Small polar metabolites in feces of germ-free mice colonized with a Clostridia consortium

Adult germ-free C57BL/6 mice were colonized by gavage with a consortium of Clostridia, the group the study linked to protection against enteric pathogens, and their feces were profiled by capillary electrophoresis time-of-flight mass spectrometry. Many Clostridia ferment amino acids in pairs through Stickland reactions.

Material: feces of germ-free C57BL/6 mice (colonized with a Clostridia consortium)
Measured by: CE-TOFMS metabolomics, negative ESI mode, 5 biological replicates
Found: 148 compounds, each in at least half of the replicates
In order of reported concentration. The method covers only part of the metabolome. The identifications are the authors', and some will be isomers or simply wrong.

{"compound": "5-Aminopentanoic acid", "seen_in": "5/5"}
{"compound": "Glutamic acid", "seen_in": "5/5"}
{"compound": "Lysine", "seen_in": "5/5"}
{"compound": "Arginine", "seen_in": "5/5"}
{"compound": "Aspartic acid", "seen_in": "5/5"}
{"compound": "Valine", "seen_in": "5/5"}
{"compound": "Leucine", "seen_in": "5/5"}
{"compound": "Alanine", "seen_in": "5/5"}
{"compound": "Isoleucine", "seen_in": "5/5"}
{"compound": "Glycine", "seen_in": "5/5"}
{"compound": "Threonine", "seen_in": "5/5"}
{"compound": "Creatinine", "seen_in": "5/5"}
{"compound": "Proline", "seen_in": "5/5"}
{"compound": "Phenylalanine", "seen_in": "5/5"}
{"compound": "Glutamine", "seen_in": "5/5"}
{"compound": "Tyrosine", "seen_in": "5/5"}
{"compound": "Indole-3-acetaldehyde", "seen_in": "5/5"}
{"compound": "Asparagine", "seen_in": "5/5"}
{"compound": "Allantoin", "seen_in": "5/5"}
{"compound": "Taurine", "seen_in": "5/5"}
{"compound": "5-Hydroxyindoleacetic acid", "seen_in": "5/5"}
{"compound": "Uracil", "seen_in": "5/5"}
{"compound": "Creatine", "seen_in": "5/5"}
{"compound": "Methionine sulfoxide", "seen_in": "5/5"}
{"compound": "Methionine", "seen_in": "5/5"}
{"compound": "Serine", "seen_in": "5/5"}
{"compound": "N-Acetylputrescine", "seen_in": "5/5"}
{"compound": "Histidine", "seen_in": "5/5"}
{"compound": "Inosine", "seen_in": "5/5"}
{"compound": "Uridine", "seen_in": "5/5"}
{"compound": "Betaine", "seen_in": "5/5"}
{"compound": "Choline", "seen_in": "5/5"}
{"compound": "Ala-Ala", "seen_in": "5/5"}
{"compound": "beta-Alanine", "seen_in": "5/5"}
{"compound": "GABA", "seen_in": "5/5"}
{"compound": "Thymidine", "seen_in": "5/5"}
{"compound": "N-Acetylornithine", "seen_in": "5/5"}
{"compound": "Xanthine", "seen_in": "5/5"}
{"compound": "Hypoxanthine", "seen_in": "5/5"}
{"compound": "N-Acetylglucosamine", "seen_in": "5/5"}
{"compound": "Proline betaine", "seen_in": "5/5"}
{"compound": "Glucosamine", "seen_in": "5/5"}
{"compound": "Thymine", "seen_in": "5/5"}
{"compound": "Ornithine", "seen_in": "5/5"}
{"compound": "Pipecolic acid", "seen_in": "5/5"}
{"compound": "Indole-3-acetamide", "seen_in": "5/5"}
{"compound": "S-Adenosylmethionine", "seen_in": "5/5"}
{"compound": "Betaine aldehyde", "seen_in": "5/5"}
{"compound": "Gly-Leu", "seen_in": "5/5"}
{"compound": "Tryptophan", "seen_in": "5/5"}
{"compound": "N1,N8-Diacetylspermidine", "seen_in": "5/5"}
{"compound": "Homoserine", "seen_in": "5/5"}
{"compound": "ADMA", "seen_in": "5/5"}
{"compound": "Diethanolamine", "seen_in": "5/5"}
{"compound": "Phosphorylcholine", "seen_in": "5/5"}
{"compound": "Hydroxyproline", "seen_in": "5/5"}
{"compound": "Nicotinamide", "seen_in": "5/5"}
{"compound": "Cytidine", "seen_in": "5/5"}
{"compound": "gamma-Butyrobetaine", "seen_in": "5/5"}
{"compound": "N6-Acetyllysine", "seen_in": "5/5"}
{"compound": "Guanidoacetic acid", "seen_in": "5/5"}
{"compound": "Guanine", "seen_in": "5/5"}
{"compound": "Trigonelline", "seen_in": "5/5"}
{"compound": "N1-Acetylspermidine", "seen_in": "5/5"}
{"compound": "4-Guanidinobutanoic acid", "seen_in": "5/5"}
{"compound": "N-Acetylvaline", "seen_in": "5/5"}
{"compound": "N-Acetylhistidine", "seen_in": "5/5"}
{"compound": "Putrescine", "seen_in": "5/5"}
{"compound": "Dimethylglycine", "seen_in": "5/5"}
{"compound": "Citrulline", "seen_in": "5/5"}
{"compound": "Urocanic acid", "seen_in": "5/5"}
{"compound": "O-Acetylserine", "seen_in": "5/5"}
{"compound": "Mannosamine", "seen_in": "5/5"}
{"compound": "Guanosine", "seen_in": "5/5"}
{"compound": "Cyclohexylamine", "seen_in": "5/5"}
{"compound": "Indole-3-acetic acid", "seen_in": "5/5"}
{"compound": "Spermidine", "seen_in": "5/5"}
{"compound": "Glycerophosphocholine", "seen_in": "5/5"}
{"compound": "2,4-Diaminobutyric acid", "seen_in": "5/5"}
{"compound": "1-Methylnicotinamide", "seen_in": "5/5"}
{"compound": "2-Aminoadipic acid", "seen_in": "5/5"}
{"compound": "7-Methylguanine", "seen_in": "5/5"}
{"compound": "5'-Methylthioadenosine", "seen_in": "5/5"}
{"compound": "Riboflavin", "seen_in": "5/5"}
{"compound": "Pyridoxal", "seen_in": "5/5"}
{"compound": "N6,N6,N6-Trimethyllysine", "seen_in": "5/5"}
{"compound": "5-Methyl-2'-deoxycytidine", "seen_in": "5/5"}
{"compound": "alpha-Methylserine", "seen_in": "5/5"}
{"compound": "6-Hydroxynicotinic acid", "seen_in": "5/5"}
{"compound": "Adenine", "seen_in": "5/5"}
{"compound": "Methylguanidine", "seen_in": "5/5"}
{"compound": "Thiamine", "seen_in": "5/5"}
{"compound": "Hypotaurine", "seen_in": "5/5"}
{"compound": "Deoxyguanosine", "seen_in": "5/5"}
{"compound": "3-Methylhistidine", "seen_in": "5/5"}
{"compound": "N1,N12-Diacetylspermine", "seen_in": "5/5"}
{"compound": "Adenosine", "seen_in": "5/5"}
{"compound": "Agmatine", "seen_in": "5/5"}
{"compound": "O-Succinylhomoserine", "seen_in": "5/5"}
{"compound": "Carnitine", "seen_in": "5/5"}
{"compound": "5-Aminolevulinic acid", "seen_in": "5/5"}
{"compound": "Ophthalmic acid", "seen_in": "5/5"}
{"compound": "Xanthosine", "seen_in": "5/5"}
{"compound": "SDMA", "seen_in": "5/5"}
{"compound": "Pyridoxamine 5'-phosphate", "seen_in": "4/5"}
{"compound": "Anserine", "seen_in": "5/5"}
{"compound": "1-Amino-2-propanol", "seen_in": "5/5"}
{"compound": "Norepinephrine", "seen_in": "5/5"}
{"compound": "Gly-Gly", "seen_in": "5/5"}
{"compound": "N-Acetylhistamine", "seen_in": "5/5"}
{"compound": "Deoxycytidine", "seen_in": "5/5"}
{"compound": "Argininosuccinic acid", "seen_in": "5/5"}
{"compound": "Histamine", "seen_in": "5/5"}
{"compound": "Sarcosine", "seen_in": "3/5"}
{"compound": "Ectoine", "seen_in": "5/5"}
{"compound": "Cytosine", "seen_in": "5/5"}
{"compound": "5-Hydroxylysine", "seen_in": "5/5"}
{"compound": "3-Aminoisobutyric acid", "seen_in": "5/5"}
{"compound": "Tyramine", "seen_in": "5/5"}
{"compound": "Serotonin", "seen_in": "5/5"}
{"compound": "1-Methylhistamine", "seen_in": "5/5"}
{"compound": "Glu-Glu", "seen_in": "5/5"}
{"compound": "Thiamine monophosphate", "seen_in": "5/5"}
{"compound": "4-Hydroxymethylimidazole", "seen_in": "5/5"}
{"compound": "Imidazolelactic acid", "seen_in": "5/5"}
{"compound": "1-Aminocyclopropanecarboxylic acid", "seen_in": "5/5"}
{"compound": "3-Methylguanine", "seen_in": "5/5"}
{"compound": "Betonicine", "seen_in": "5/5"}
{"compound": "DOPA", "seen_in": "5/5"}
{"compound": "N8-Acetylspermidine", "seen_in": "5/5"}
{"compound": "Trimethylamine N-oxide", "seen_in": "4/5"}
{"compound": "5-Methylcytosine", "seen_in": "5/5"}
{"compound": "Guanidinosuccinic acid", "seen_in": "5/5"}
{"compound": "Pterin", "seen_in": "4/5"}
{"compound": "1-Methyladenosine", "seen_in": "4/5"}
{"compound": "4-Aminobenzoic acid", "seen_in": "5/5"}
{"compound": "Carnosine", "seen_in": "5/5"}
{"compound": "Pyridoxamine", "seen_in": "5/5"}
{"compound": "S-Adenosylhomocysteine", "seen_in": "5/5"}
{"compound": "2-Aminophenol", "seen_in": "5/5"}
{"compound": "Pyridoxine", "seen_in": "5/5"}
{"compound": "Dopamine", "seen_in": "5/5"}
{"compound": "1,3-Diaminopropane", "seen_in": "4/5"}
{"compound": "Glucosaminic acid", "seen_in": "5/5"}
{"compound": "CAR 2:0", "seen_in": "5/5"}
{"compound": "N1-Acetylspermine", "seen_in": "3/5"}
{"compound": "2,3-Diaminopropionic acid", "seen_in": "3/5"}
{"compound": "Histidinol", "seen_in": "4/5"}

5-Aminopentanoic acid (5-aminovalerate) tops the list, ahead of glutamic acid. It is a reduction product of proline fermentation and is typical of Clostridia that use Stickland reactions.